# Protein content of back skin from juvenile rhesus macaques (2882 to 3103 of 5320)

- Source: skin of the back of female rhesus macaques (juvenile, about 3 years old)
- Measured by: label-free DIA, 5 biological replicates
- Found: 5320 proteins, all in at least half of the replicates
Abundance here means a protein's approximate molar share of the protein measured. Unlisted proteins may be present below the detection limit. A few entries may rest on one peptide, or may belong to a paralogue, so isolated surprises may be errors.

NRBP1 (Nuclear receptor-binding protein): 12 ppm, found in 3 of 5; SMNDC1 (Survival of motor neuron-related-splicing factor 30): 12 ppm; EGK_07703 (5,6-dihydroxyindole-2-carboxylic acid oxidase): 12 ppm, found in 3 of 5; FBXO7 (F-box only protein 7): 12 ppm, found in 4 of 5; LRRC40 (Leucine-rich repeat-containing protein 40): 12 ppm; RAI14 (Retinoic acid induced 14): 12 ppm; A0A1D5R6G0: 12 ppm, found in 4 of 5; RNF25 (Ring finger protein 25): 12 ppm; SGCA (Sarcoglycan alpha): 12 ppm, found in 3 of 5; EGK_07132 (39S ribosomal protein L41, mitochondrial): 12 ppm, found in 4 of 5; SMAP2 (Small ArfGAP2): 12 ppm; HAT1 (Histone acetyltransferase type B catalytic subunit): 12 ppm; EGK_20077 (Caspase 7): 12 ppm; TNPO3 (Transportin-3): 12 ppm; TSR2 (Pre-rRNA-processing protein TSR2 homolog): 12 ppm, found in 4 of 5; A0A1D5QC93: 12 ppm; GAPVD1 (GTPase-activating protein and VPS9 domain-containing protein 1): 12 ppm; XRCC1 (X-ray repair cross complementing 1): 12 ppm; A0A1D5QAW8: 12 ppm.
PRPF31 (U4/U6 small nuclear ribonucleoprotein Prp31): 12 ppm; ME2 (Malic enzyme): 12 ppm; F7EGP4: 12 ppm; GNPDA2 (Glucosamine-6-phosphate isomerase): 12 ppm; PPAT (Amidophosphoribosyltransferase): 12 ppm; RBM10 (RNA binding motif protein 10): 12 ppm; F6YRM1: 12 ppm; USP9X (ubiquitinyl hydrolase 1): 12 ppm; POLR2A (DNA-directed RNA polymerase subunit): 12 ppm; F6TWV3: 12 ppm; A0A1D5QWW6: 12 ppm; A0A1D5R6F9: 12 ppm; SMARCE1 (SWI/SNF-related matrix-associated actin-dependent regulator of chromatin subfamily E member 1): 12 ppm; MRPL50 (Large ribosomal subunit protein mL50): 12 ppm; PRRC2C (Proline rich coiled-coil 2C): 12 ppm, found in 4 of 5; LRRC20 (Leucine rich repeat containing 20): 12 ppm, found in 4 of 5; SUPT16H (FACT complex subunit): 12 ppm; RRP9 (U3 small nucleolar RNA-interacting protein 2): 12 ppm, found in 4 of 5; CYP27A1 (Cytochrome P450 family 27 subfamily A member 1): 11 ppm.
EGK_21540 (Peptidase M60 domain-containing protein): 11 ppm; NAXD (ATP-dependent (S)-NAD(P)H-hydrate dehydratase): 11 ppm; A0A1D5QEH5: 11 ppm; APP (Amyloid-beta A4 protein): 11 ppm; F6UQX2: 11 ppm; A0A059TER6 (Microtubule-associated protein): 11 ppm; A0A1D5R7H0: 11 ppm; HSD17B13 (17beta-estradiol 17-dehydrogenase): 11 ppm; SPON1 (Spondin-1): 11 ppm; NDST1 (N-deacetylase and N-sulfotransferase 1): 11 ppm; C5 (Complement C5): 11 ppm; EGK_20235 (Adhesion protein): 11 ppm; MPP1 (55 kDa erythrocyte membrane protein): 11 ppm; PTGES3L (Alanyl-tRNA editing protein Aarsd1): 11 ppm; CTSS (Cathepsin K): 11 ppm; FRZB (Secreted frizzled-related protein 3): 11 ppm; GALK2 (N-acetylgalactosamine kinase): 11 ppm; H6PD (Hexose-6-phosphate dehydrogenase/glucose 1-dehydrogenase): 11 ppm; ENO2 (phosphopyruvate hydratase): 11 ppm.
AGFG1 (Arf-GAP domain and FG repeat-containing protein 1): 11 ppm, found in 4 of 5; NFIX (Nuclear factor 1): 11 ppm; XPNPEP2 (Xaa-Pro aminopeptidase 2): 11 ppm, found in 4 of 5; SLC44A1 (Choline transporter-like protein): 11 ppm; NTAN1 (N-terminal asparagine amidase): 11 ppm; CDC42EP4 (CDC42 effector protein 4): 11 ppm; A0A1D5QZV7: 11 ppm; ARHGEF1 (Rho guanine nucleotide exchange factor 1): 11 ppm; A0A1D5QCF9: 11 ppm; F7C473: 11 ppm; AP3B1 (AP-3 complex subunit beta): 11 ppm; STAM (Signal transducing adapter molecule 1): 11 ppm; PFKFB1 (6-phosphofructo-2-kinase/fructose-2,6-biphosphatase 1): 11 ppm, found in 4 of 5; RAE1 (Rae1 protein homolog): 11 ppm; CORO7 (Coronin): 11 ppm; EGK_05097 (Vitellogenin domain-containing protein): 11 ppm, found in 4 of 5; A0A1D5R1D9: 11 ppm; A0A1D5QG92: 11 ppm, found in 4 of 5; DNAJC11 (DnaJ heat shock protein family (Hsp40) member C11): 11 ppm.
EGK_03210 (Arylsulfatase A): 11 ppm; RAB43 (Pre-mRNA-splicing factor ISY1 homolog): 11 ppm; CBX5 (Chromobox 5): 11 ppm; B4GALT5 (glucosylceramide beta-1,4-galactosyltransferase): 11 ppm; A0A1D5Q3J7: 11 ppm; SRRM1 (Serine and arginine repetitive matrix 1): 11 ppm; HIKESHI (Protein Hikeshi): 11 ppm; ERMP1 (Endoplasmic reticulum metallopeptidase 1): 11 ppm, found in 4 of 5; DOHH (Deoxyhypusine hydroxylase): 11 ppm; A0A1D5Q699: 11 ppm; LOC707412 (Carboxylic ester hydrolase): 11 ppm, found in 4 of 5; OARD1 (ADP-ribose glycohydrolase OARD1): 11 ppm; WASH1 (WAS protein family homolog 1): 11 ppm; A0A1D5RGM3: 11 ppm; F6WJ86: 11 ppm; PPP2R5A (Serine/threonine-protein phosphatase 2A 56 kDa regulatory subunit): 11 ppm; EGK_18623 (Ig-like domain-containing protein): 11 ppm; EGK_05213 (Latent-transforming growth factor beta-binding protein 1): 11 ppm; F6T9P0: 11 ppm.
ADPRH (ADP-ribosylhydrolase ARH1): 11 ppm; LMOD2 (Leiomodin-2): 11 ppm, found in 4 of 5; A0A1D5RF19: 11 ppm; A0A1D5RDG2: 11 ppm; SMARCC1 (SWI/SNF related, matrix associated, actin dependent regulator of chromatin subfamily c member 1): 11 ppm; SYNGR1 (Synaptogyrin 1): 11 ppm, found in 4 of 5; TCN2 (Transcobalamin-2): 11 ppm; UBR4 (Ubiquitin protein ligase E3 component n-recognin 4): 11 ppm; GLRX5 (Glutaredoxin-related protein 5, mitochondrial): 11 ppm; ECI2 (Delta(3)-Delta(2)-enoyl-CoA isomerase): 11 ppm; NUDT4 (diphosphoinositol-polyphosphate diphosphatase): 11 ppm, found in 3 of 5; CDC42EP2 (Cdc42 effector protein 2): 11 ppm, found in 4 of 5; LLGL1 (LLGL scribble cell polarity complex component 1): 11 ppm; NEK7 (NEK6-subfamily protein kinase): 11 ppm; THOP1 (Thimet oligopeptidase): 11 ppm; VKORC1L1 (vitamin-K-epoxide reductase (warfarin-sensitive)): 11 ppm; ZNF599 (Zinc finger protein 599): 11 ppm, found in 4 of 5; F6Y5F5: 11 ppm, found in 4 of 5; FLAD1 (FAD synthase): 11 ppm.
A0A1D5QW05: 11 ppm, found in 4 of 5; MRPL49 (Large ribosomal subunit protein mL49): 11 ppm; PTGES2 (Prostaglandin E synthase 2): 11 ppm; GFM1 (Elongation factor G, mitochondrial): 11 ppm; EGK_18863 (Transforming acidic coiled-coil-containing protein C-terminal domain-containing protein): 11 ppm, found in 4 of 5; EGK_03970 (Acyl-CoA synthetase short-chain family member 3, mitochondrial): 11 ppm; A0A1D5Q9M0: 11 ppm; A0A1D5QSN9: 11 ppm; TXNRD2 (thioredoxin-disulfide reductase (NADPH)): 11 ppm; WASHC3 (WASH complex subunit 3): 11 ppm, found in 4 of 5; S100A9 (Protein S100): 11 ppm; TNIP3 (TNFAIP3 interacting protein 3): 11 ppm; PRPSAP1 (Phosphoribosyl pyrophosphate synthase-associated protein 1): 11 ppm; APOOL (MICOS complex subunit): 11 ppm; IGF2 (Insulin-like growth factor 2): 11 ppm; HDGFL2 (Hepatoma-derived growth factor-related protein 2): 11 ppm; PRPF3 (U4/U6 small nuclear ribonucleoprotein Prp3): 11 ppm, found in 4 of 5; EGK_06334 (Alpha-ketoglutarate-dependent dioxygenase alkB homolog 3): 11 ppm; EGK_17525 (Paracingulin): 11 ppm.
NT5C (5'(3')-deoxyribonucleotidase, cytosolic type): 11 ppm; TBCD (Tubulin-specific chaperone D): 11 ppm, found in 4 of 5; UMPS (Uridine 5'-monophosphate synthase): 11 ppm; MAP7D1 (MAP7 domain-containing protein 1): 11 ppm; DPP4 (Dipeptidyl peptidase 4): 11 ppm; EGK_09827 (WD repeat-containing protein 18): 11 ppm; AGPAT1 (1-acyl-sn-glycerol-3-phosphate acyltransferase): 11 ppm, found in 4 of 5; NIF3L1 (NIF3-like protein 1): 11 ppm; CAMSAP3 (Calmodulin-regulated spectrin-associated protein 3 isoform 2): 11 ppm; ZMPSTE24 (CAAX prenyl protease): 11 ppm, found in 4 of 5; DCK (Deoxycytidine kinase): 11 ppm; ARFGAP2 (ADP-ribosylation factor GTPase-activating protein 2): 11 ppm; PSMG3 (Proteasome assembly chaperone 3): 11 ppm; GTPBP1 (GTP-binding protein 1): 11 ppm; ATG4B (Cysteine protease): 11 ppm; C12orf23 (Transmembrane protein 263): 11 ppm; EGK_15767 (Starch-binding domain-containing protein 1): 11 ppm, found in 4 of 5; ZC3HC1 (Zinc finger C3HC-type containing 1): 11 ppm, found in 4 of 5; A0A1D5QE57: 11 ppm.
AKT1S1 (AKT1 substrate 1): 11 ppm; TSG101 (Tumor susceptibility 101): 11 ppm; DCAF7 (DDB1- and CUL4-associated factor 7): 11 ppm; SEC24B (SEC24 homolog B, COPII coat complex component): 11 ppm; A0A1D5RE25: 11 ppm; TGM5 (Protein-glutamine gamma-glutamyltransferase 5): 11 ppm, found in 4 of 5; A0A1D5QF55: 11 ppm; GFPT1 (Glutamine--fructose-6-phosphate aminotransferase [isomerizing] 1): 11 ppm; F6WIE8: 11 ppm; EGK_00637 (Phosphopantothenate--cysteine ligase): 11 ppm; F7EVM9: 11 ppm; BCCIP (BRCA2 and CDKN1A interacting protein): 11 ppm; A0A0H4LDV5 (Immunglobulin light chain variable region): 11 ppm; A0A1D5QDY6: 11 ppm; PCTP (Phosphatidylcholine transfer protein): 11 ppm, found in 4 of 5; NUP214 (Nuclear pore complex protein Nup214): 11 ppm; EDC4 (Enhancer of mRNA-decapping protein 4): 11 ppm; PODXL (Podocalyxin): 11 ppm; F7CLE6: 11 ppm.
MPDU1 (Mannose-P-dolichol utilization defect 1 protein): 11 ppm; EGK_02841 (Ig-like domain-containing protein): 11 ppm; PRUNE1 (Exopolyphosphatase PRUNE1): 11 ppm; SLC27A1 (Arachidonate--CoA ligase): 11 ppm; DIP2B (Disco interacting B): 11 ppm, found in 4 of 5; BLOC1S2 (Biosis of lysosomal organelles complex 1 subunit 2): 11 ppm; F6XD71: 11 ppm; NEFL (Neurofilament light polypeptide): 11 ppm; C4A (Putative: complement C4-A isoform 1): 11 ppm; F7GK25: 11 ppm; MAP2K3 (mitogen-activated protein kinase kinase): 11 ppm; PPFIBP1 (PPFIA binding protein 1): 11 ppm; FOLH1B (Folate hydrolase 1): 11 ppm; A0A1D5QN08: 11 ppm, found in 4 of 5; EGK_19037 (RPE-spondin): 11 ppm; CD14 (Monocyte differentiation antigen CD14): 11 ppm, found in 4 of 5; F7HRI3: 11 ppm; LORICRIN (Loricrin cornified envelope protein): 11 ppm, found in 3 of 5; NCLN (Nicalin): 11 ppm.
PPIC (Peptidyl-prolyl cis-trans isomerase): 11 ppm; RANGAP1 (Ran GTPase-activating protein 1): 11 ppm; AP3M1 (AP-3 complex subunit mu-1): 11 ppm; USP47 (Ubiquitin carboxyl-terminal hydrolase 47): 11 ppm; NTPCR (Cancer-related nucleoside-triphosphatase): 11 ppm; SARS2 (Serine--tRNA ligase, mitochondrial): 11 ppm; EGK_07906 (Extracellular matrix protein 2): 11 ppm; KRT39 (Keratin 39): 11 ppm; ABRAXAS2 (Abraxas 2, BRISC complex subunit): 11 ppm; A0A1D5QNQ0: 11 ppm; F6QH48: 11 ppm; DFFA (DNA fragmentation factor subunit alpha): 11 ppm; A0A1D5QAY6: 11 ppm; MRPL23 (Large ribosomal subunit protein uL23m): 11 ppm; GADD45GIP1 (Large ribosomal subunit protein mL64): 11 ppm; SRP72 (Signal recognition particle 72): 11 ppm; FHL2 (Four and a half LIM domains 2): 10 ppm; TBL2 (Transducin beta like 2): 10 ppm; HACL1 (2-hydroxyacyl-CoA lyase 1): 10 ppm.
BCL2L13 (BCL2 like 13): 10 ppm; A0A1D5QVT3: 10 ppm, found in 4 of 5; CRBN (Protein cereblon): 10 ppm, found in 4 of 5; EMC1 (ER membrane protein complex subunit 1): 10 ppm, found in 4 of 5; GNL2 (Nucleolar GTP-binding protein 2): 10 ppm, found in 4 of 5; CGGBP1 (CGG triplet repeat-binding protein 1): 10 ppm; RBM17 (Splicing factor 45): 10 ppm; F6RPS6: 10 ppm; SMARCA5 (SWI/SNF related, matrix associated, actin dependent regulator of chromatin, subfamily a, member 5): 10 ppm; EML3 (Echinoderm microtubule-associated protein-like 3): 10 ppm; ATP6V1C1 (V-type proton ATPase subunit C): 10 ppm; ALDH18A1 (Delta-1-pyrroline-5-carboxylate synthase): 10 ppm; A0A1D5QGL6: 10 ppm, found in 4 of 5.